# MRPS10 – Small ribosomal subunit protein uS10m in Homo sapiens (entries 1 to 262 of 525)

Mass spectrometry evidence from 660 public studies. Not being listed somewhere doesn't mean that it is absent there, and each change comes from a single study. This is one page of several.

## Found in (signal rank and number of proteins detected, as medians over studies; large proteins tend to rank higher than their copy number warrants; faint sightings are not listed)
myotubes: no. 790 of 4800 (1 study)
KM12C cells: no. 1100 of 6800 (1 study)
NCI-H2030 cells: no. 1100 of 6200 (1 study)
KM12SM cells: no. 1200 of 6700 (1 study)
BE(2)-C cells: no. 1400 of 7400 (1 study)
BJ fibroblasts: no. 800 of 2500 (1 study)
HEK293T cells (Homo sapiens with Severe acute respiratory syndrome coronavirus 2): no. 1200 of 5200 (1 study)
N/TERT-1 keratinocytes: no. 1400 of 6900 (1 study)
LS174T cells: no. 1300 of 6000 (1 study)
colon organoids: no. 1700 of 7500 (1 study)
heart left ventricle: no. 1700 of 6800 (2 studies, 1500 to 1900)
occipital artery: no. 1300 of 4200 (1 study)
Merkel cell carcinoma xenograft tumor (Homo sapiens with Mus musculus): no. 2100 of 11000 (1 study)
SW620 cells: no. 1700 of 6700 (4 studies, 1500 to 3700)
KYSE-270 cells: no. 1900 of 8300 (1 study)
proximal tubular epithelial cells: no. 1700 of 6400 (1 study)
cardiac endothelial cells: no. 2000 of 8400 (1 study)
MCF10A cells: no. 1900 of 7300 (4 studies, 1500 to 3100)
brain endothelial cells: no. 2100 of 8500 (1 study)
prostate cancer organoids: no. 1900 of 7100 (1 study)
mobilized peripheral blood CD34+ cells: no. 2100 of 8300 (1 study)
HPAC cells: no. 1800 of 6100 (1 study)
HMC3 cells: no. 2100 of 8200 (1 study)
colon goblet cells: no. 1900 of 6800 (1 study)
HT-29 cells: no. 2100 of 8300 (4 studies, 1900 to 2700)
aortic endothelial cells: no. 2200 of 8600 (1 study)
limbal epithelial stem cells: no. 1500 of 4100 (1 study)
jejunal enteroids: no. 2000 of 6700 (1 study)
temporal artery: no. 1600 of 4200 (1 study)
neural stem cells: no. 2200 of 8400 (2 studies, 2100 to 2400)
colorectal cancer organoids: no. 1900 of 6200 (3 studies, 670 to 2800)
lymphoma cell lines: no. 2300 of 9100 (1 study)
GP2d cells: no. 1900 of 6200 (1 study)
T-ALL cells: no. 2200 of 7500 (1 study)
iPSC-derived cardiomyocytes: no. 1900 of 6000 (5 studies, 1700 to 2900)
leukemic stem/progenitor cells: no. 2200 of 7800 (1 study)
NCI-H23 cells: no. 2000 of 6100 (2 studies, 1500 to 2400)
HepG2 cells: no. 2000 of 6200 (19 studies, middle half 1600 to 2300)
left ventricle myocardium: no. 1400 of 2800 (1 study)
SU.86.86 cells: no. 2300 of 7900 (1 study)
kidney endothelial cells: no. 2400 of 8500 (1 study)
colon cancer cells: no. 2000 of 6100 (1 study)
HEK293 Flp-In cells: no. 2400 of 8400 (1 study)
MM.1S cells: no. 2200 of 6800 (5 studies, 2000 to 3000)
293T cells: no. 2300 of 7600 (1 study)
LNCaP cells: no. 2200 of 6600 (3 studies, 1000 to 3200)
LS180 cells: no. 2800 of 11000 (1 study)
Huh7 cells (Homo sapiens with Severe acute respiratory syndrome coronavirus 2): no. 2300 of 7600 (1 study)
lung endothelial cells: no. 2500 of 8500 (1 study)
microglia: no. 2300 of 7200 (1 study)
left ventricle: no. 2000 of 5600 (4 studies, 1800 to 2300)
fibroblasts (Homo sapiens with Human betaherpesvirus 5): no. 2200 of 6900 (1 study)
endothelial colony forming cells: no. 2500 of 8300 (1 study)
RCC4 cells: no. 2100 of 6300 (1 study)
liver endothelial cells: no. 2500 of 8400 (1 study)
A673 cells: no. 2200 of 6300 (1 study)
293T cells (Homo sapiens with Severe acute respiratory syndrome coronavirus 2): no. 2400 of 7600 (1 study)
AML cells: no. 2100 of 6000 (3 studies, 1400 to 3100)
iPSC-derived neurons: no. 2200 of 6600 (3 studies, 1400 to 2500)
umbilical vein endothelial cells: no. 2100 of 5900 (3 studies, 2000 to 3700)
stem cell-derived cerebral organoids: no. 2100 of 5600 (1 study)
gastric cancer cell lines: no. 2400 of 7500 (1 study)
A549-hACE2 cells: no. 2300 of 6700 (1 study)
cortical organoids: no. 2200 of 6100 (1 study)
transplanted colon organoids: no. 2000 of 4700 (1 study)
A549-hACE2 cells (Homo sapiens with Severe acute respiratory syndrome coronavirus 2): no. 2400 of 6700 (1 study)
RPMI-8226 cells: no. 2300 of 6200 (2 studies, 1400 to 3200)
Flp-In 293 cells: no. 2600 of 7700 (1 study)
DLD-1 cells: no. 2800 of 8900 (3 studies, 2000 to 2900)
HEK293 cells: no. 2500 of 7000 (32 studies, middle half 2000 to 2900)
iPSC-derived midbrain dopaminergic neurons: no. 2400 of 6800 (2 studies, 2300 to 2600)
pluripotent stem cells: no. 2200 of 5600 (1 study)
jejunal enterocytes: no. 2300 of 6200 (1 study)
Ramos cells: no. 2200 of 5500 (4 studies, 860 to 3900)
A549-ACE2 cells (Homo sapiens with Severe acute respiratory syndrome-related coronavirus): no. 2300 of 5700 (1 study)
cardiac organoids: no. 2200 of 5200 (2 studies, 1800 to 2500)
VL-17A cells: no. 2300 of 6100 (1 study)
bone marrow plasma cells: no. 2100 of 4900 (2 studies, 1700 to 2500)
Calu-3 cells: no. 2600 of 7400 (2 studies)
right atrium: no. 2200 of 5200 (2 studies, 1900 to 2500)
PC-3 cells: no. 2500 of 6900 (7 studies, 2200 to 3300)
imBMEP-A cells: no. 1800 of 3500 (1 study)
left atrium: no. 2200 of 5300 (1 study)
AC16 cells: no. 2500 of 6500 (2 studies, 1800 to 3200)
HUVEC: no. 2800 of 8500 (3 studies, 1800 to 3100)
SW480 cells: no. 2700 of 7400 (6 studies, 1700 to 4000)
Huh7 cells: no. 2700 of 7500 (8 studies, middle half 1600 to 3600)
T-REx-293 cells: no. 2600 of 7100 (2 studies, 2300 to 2900)
ChiPS4 cells: no. 1900 of 3900 (1 study)
skin organoid epidermis: no. 2600 of 7100 (1 study)
induced neurons: no. 2700 of 7600 (3 studies, 2000 to 4900)
HEK293A cells: no. 2100 of 4400 (1 study)
AMO-1 cells: no. 2300 of 5300 (1 study)
LP-1 cells: no. 2800 of 8100 (1 study)
MEG-01 cells: no. 2700 of 7300 (2 studies, 1600 to 3800)
kidney tubulointerstitium: no. 2600 of 6800 (1 study)
HSC-6 cells: no. 1800 of 3200 (1 study)
MCF-7 cells: no. 2600 of 6500 (18 studies, middle half 2000 to 3100)
iPSC-derived astrocytes: no. 2600 of 6900 (3 studies, 2300 to 3700)
neural progenitor cells: no. 2700 of 7500 (2 studies, 2600 to 2900)
CuFi-5 cells: no. 1900 of 3700 (1 study)
THP-1 macrophages (Homo sapiens with Vaccinia virus): no. 2700 of 7200 (1 study)
trophoblast stem cells: no. 2300 of 5200 (2 studies, 1700 to 2900)
aortic smooth muscle cells: no. 2300 of 5300 (1 study)
KM12L4a cells: no. 2400 of 5600 (1 study)
U2OS cells: no. 2600 of 6500 (14 studies, middle half 2200 to 3200)
pancreatic cancer cell lines: no. 1900 of 3500 (1 study)
NCI-H660 cells: no. 3100 of 9500 (1 study)
Jurkat cells: no. 2600 of 6700 (12 studies, middle half 2400 to 3800)
jejunal mucosa: no. 2600 of 6400 (1 study)
iPSC-derived cardiac cells: no. 2700 of 6800 (1 study)
A549 cells (Homo sapiens with Influenza A virus): no. 2700 of 7100 (4 studies, 2100 to 4300)
Huh7 xenograft tumor (Homo sapiens with Mus musculus): no. 2200 of 4400 (1 study)
prostate cancer cells: no. 3000 of 8400 (2 studies, 2800 to 3200)
MOLM-13 cells: no. 2900 of 7600 (2 studies, 2700 to 3000)
blood outgrowth endothelial cells: no. 3000 of 8300 (1 study)
fibroblasts: no. 2800 of 7300 (3 studies, 2500 to 4400)
RPE1 cells: no. 2300 of 5100 (2 studies, 1700 to 2900)
AsPC-1 cells: no. 2400 of 5300 (2 studies, 2200 to 2600)
Huh7 cells (Homo sapiens with MERS coronavirus): no. 2700 of 6900 (1 study)
22Rv1 cells: no. 2600 of 6300 (4 studies, 1400 to 4100)
colorectal tumor: no. 3000 of 8000 (2 studies, 2300 to 3600)
skeletal muscle: no. 1800 of 2800 (2 studies, 1000 to 2500)
HK-2 cells: no. 2200 of 4600 (2 studies, 2000 to 2500)
enteroids: no. 2600 of 6300 (1 study)
Calu-3 cells (Homo sapiens with Severe acute respiratory syndrome coronavirus 2): no. 2900 of 7400 (4 studies, 2600 to 3100)
dermal microvascular endothelial cells: no. 2700 of 6500 (1 study)
Flp-In T-REx 293 cells: no. 3000 of 8300 (1 study)
A549 cells (Homo sapiens with Human adenovirus C serotype 5): no. 2500 of 5600 (1 study)
Panc 10.05 cells: no. 2500 of 5500 (1 study)
A549-ACE2 cells: no. 2500 of 5700 (3 studies, 2300 to 3000)
AGS cells: no. 2400 of 5200 (2 studies, 2300 to 2500)
keratinocytes: no. 2300 of 4600 (2 studies, 1800 to 2700)
HEK293T cells: no. 2600 of 5800 (29 studies, middle half 2100 to 3100)
A549-ACE2 cells (Homo sapiens with Severe acute respiratory syndrome coronavirus 2): no. 2600 of 5700 (3 studies, 2300 to 3000)
THP-1 cells: no. 2600 of 5900 (8 studies, middle half 2100 to 3200)
HT-1080 cells: no. 3100 of 8200 (3 studies, 2700 to 3400)
right atrial appendage: no. 2200 of 3900 (1 study)
HAP1 cells: no. 2900 of 7100 (11 studies, middle half 2700 to 3400)
HFFF-TERT fibroblasts: no. 2900 of 6900 (2 studies, 2700 to 3000)
MIA PaCa-2 cells: no. 2700 of 6100 (8 studies, middle half 2500 to 3700)
A549 cells: no. 2900 of 7100 (20 studies, middle half 2500 to 3400)
HCT116 cells: no. 2600 of 5700 (25 studies, middle half 2100 to 3000)
iPSC-derived dopaminergic neurons: no. 3200 of 8800 (1 study)
SCC-25 cells: no. 2000 of 3300 (1 study)
hepatocytes: no. 2500 of 5100 (3 studies, 2300 to 3100)
hepatocyte-like cells: no. 2000 of 3300 (1 study)
OCI cells: no. 1900 of 2900 (1 study)
differentiated neural progenitor cells: no. 2700 of 5900 (1 study)
Burkitt lymphoma tumor: no. 2400 of 4900 (1 study)
amniotic fluid cells: no. 1800 of 2700 (1 study)
cultured cancer cells: no. 3200 of 8300 (1 study)
JJN-3 cells: no. 3200 of 8400 (1 study)
SaOS-2 cells: no. 2600 of 5400 (2 studies, 1300 to 3800)
K562 cells: no. 2800 of 6200 (17 studies, middle half 2400 to 3400)
SUM159PT cells: no. 2700 of 6000 (4 studies, 2100 to 2800)
coronary artery endothelial cells: no. 2400 of 4800 (1 study)
HaCaT cells: no. 2700 of 5800 (5 studies, 1100 to 3300)
BT-474 cells: no. 3200 of 8000 (2 studies, 2600 to 3700)
WM239A cells: no. 3000 of 7200 (1 study)
VCaP cells: no. 2800 of 6300 (2 studies, 2200 to 3400)
A549 cells (Homo sapiens with Severe acute respiratory syndrome coronavirus 2): no. 2700 of 6000 (2 studies, 2600 to 2900)
LS1034 cells: no. 3100 of 7900 (1 study)
KM12 cells: no. 2600 of 5500 (2 studies, 2300 to 3000)
HFFF-TERT fibroblasts (Homo sapiens with Vaccinia virus): no. 3000 of 6900 (2 studies, 2900 to 3000)
1321N1 cells: no. 3700 of 11000 (1 study)
myocardium: no. 1900 of 2800 (1 study)
valve interstitial cells: no. 3100 of 7600 (1 study)
MCF7 and T47D cells: no. 3100 of 7400 (1 study)
RKO cells: no. 2900 of 6600 (4 studies, 650 to 4900)
induced hepatocytes: no. 2700 of 5900 (1 study)
KCNR cells: no. 3400 of 8700 (1 study)
MEL202 R625G-DEG cells: no. 3200 of 7900 (1 study)
PANC-1 cells: no. 3100 of 7200 (4 studies, 2500 to 3300)
HFFF2 cells (Homo sapiens with Human betaherpesvirus 5): no. 3000 of 6800 (1 study)
THP-1 macrophages: no. 2700 of 5500 (5 studies, 1400 to 2800)
A431 cells: no. 2800 of 6200 (4 studies, 1400 to 4000)
EBC-1 cells: no. 3000 of 7100 (1 study)
GAMG cells: no. 3000 of 7000 (2 studies, 2900 to 3100)
glioblastoma cells: no. 3400 of 8700 (2 studies, 2800 to 4000)
OV231 cells: no. 3100 of 7200 (1 study)
HFFF-TERT fibroblasts (Homo sapiens with human cytomegalovirus): no. 2800 of 5800 (1 study)
HFFF2 cells: no. 3000 of 6700 (1 study)
olfactory neuroepithelial cells: no. 2000 of 2900 (1 study)
Ewing sarcoma xenograft tumors (Homo sapiens with Mus musculus): no. 2700 of 5600 (1 study)
UM-UC-3 cells: no. 2600 of 5200 (1 study)
OE33 cells: no. 2200 of 3700 (1 study)
organotypic epidermis: no. 3000 of 6700 (1 study)
SKOV3-IP1 cells: no. 2900 of 6300 (1 study)
liver sinusoidal endothelial cells: no. 3000 of 6800 (1 study)
A1847 cells: no. 2400 of 4400 (1 study)
SK-MEL-28 cells: no. 3800 of 11000 (1 study)
T47D cells: no. 2600 of 4700 (4 studies, 1700 to 3200)
peripheral blood mononuclear cells: no. 2900 of 5900 (3 studies, 2400 to 4600)
fibroblasts (Homo sapiens with human cytomegalovirus): no. 3000 of 6600 (1 study)
epidermis of skin equivalent: no. 2300 of 3700 (1 study)
QBI-293 cells: no. 3100 of 7000 (1 study)
QH cells: no. 2200 of 3500 (1 study)
PSN1 cells: no. 3500 of 8900 (1 study)
KG-1 cells: no. 2900 of 6000 (1 study)
CD4+ T cells: no. 3300 of 7700 (2 studies, 2300 to 4300)
bladder cancer cell lines: no. 2600 of 4900 (1 study)
pancreatic cancer cells: no. 2900 of 5900 (2 studies, 1900 to 3900)
NB4 cells: no. 2900 of 6000 (1 study)
OVCAR-3 cells: no. 3500 of 8700 (2 studies)
T cells: no. 2800 of 5400 (1 study)
RC-K8 cells: no. 3300 of 7800 (1 study)
cultured breast cell line: no. 3200 of 6900 (1 study)
adipocytes: no. 2100 of 3000 (1 study)
lentoid bodies: no. 3500 of 8700 (1 study)
acute myeloid leukemia cells: no. 2500 of 4300 (1 study)
Mast97 cells: no. 3600 of 8700 (1 study)
SW1463 cells: no. 3600 of 8600 (1 study)
SW1990 cells: no. 3200 of 7000 (1 study)
LUHMES cells: no. 2600 of 4700 (2 studies, 1700 to 3500)
liver metastasis: no. 3200 of 7000 (1 study)
pancreas: no. 3000 of 6200 (3 studies, 2800 to 4300)
hematopoietic stem cells: no. 2300 of 3500 (1 study)
kidney: no. 2400 of 3700 (2 studies, 1800 to 2900)
hepatic progenitor cells: no. 2200 of 3400 (1 study)
embryonic stem cells: no. 3300 of 7200 (5 studies, 2300 to 4000)
OCI-AML5 cells: no. 3000 of 5900 (1 study)
451Lu cells: no. 2500 of 4000 (1 study)
LGG275 astrocytoma cells: no. 2800 of 5300 (1 study)
EOL-1 cells: no. 3000 of 5900 (1 study)
HL-60 cells: no. 3000 of 5700 (3 studies, 2400 to 3800)
SH-SY5Y cells: no. 3400 of 7500 (11 studies, middle half 2500 to 3600)
COR-L24 cells: no. 3600 of 8500 (1 study)
iPSC-derived microglia: no. 3200 of 6700 (2 studies, 2900 to 3600)
OCI-Ly1 cells: no. 3500 of 7900 (1 study)
craniopharyngioma: no. 2900 of 5300 (1 study)
TIG-3 cells: no. 3200 of 6700 (1 study)
HD-MB03 cells: no. 2600 of 4300 (2 studies, 2300 to 2900)
ME-1 cells: no. 3000 of 5800 (1 study)
tumor pericytes: no. 3000 of 5600 (1 study)
HepAD38 cells: no. 2600 of 4400 (1 study)
PL-21 cells: no. 3000 of 5700 (1 study)
skin fibroblasts: no. 3000 of 5700 (3 studies, 2100 to 5800)
germinal vesicle oocytes: no. 3100 of 6000 (1 study)
MDA-MB-231 cells: no. 3100 of 6000 (16 studies, middle half 2700 to 3500)
skin tumor: no. 3200 of 6500 (1 study)
EGI-1 cells: no. 3000 of 5800 (1 study)
NCI-H1568 cells: no. 3400 of 7200 (1 study)
temporal cortex: no. 2900 of 5300 (1 study)
dermal fibroblasts: no. 3100 of 5800 (2 studies, 2900 to 3300)
HPNE cells: no. 2800 of 4900 (1 study)
SD-1 cells: no. 3000 of 5700 (1 study)
Capan-2 cells: no. 2800 of 4900 (1 study)
interventricular septum: no. 3000 of 5400 (1 study)
skin: no. 2900 of 5000 (2 studies, 2800 to 2900)
bile duct: no. 2700 of 4600 (1 study)
A375R cells: no. 3000 of 5600 (1 study)
NCI-H929 cells: no. 3800 of 8500 (1 study)
OCI-AML2 cells: no. 3000 of 5200 (2 studies, 2300 to 3600)
induced pluripotent stem cells: no. 3600 of 7700 (12 studies, middle half 3000 to 4000)
colon mucosa: no. 2900 of 4900 (1 study)
KMS-34 cells: no. 2800 of 4700 (1 study)
OKF6/TERT1 cells: no. 2600 of 4100 (1 study)
anterior lens capsule: no. 3000 of 5500 (1 study)
OPM-2 cells: no. 3700 of 8100 (1 study)
cancer-associated fibroblasts: no. 3400 of 6700 (2 studies, 2700 to 4100)
U-87 MG cells: no. 3700 of 7900 (2 studies, 3200 to 4200)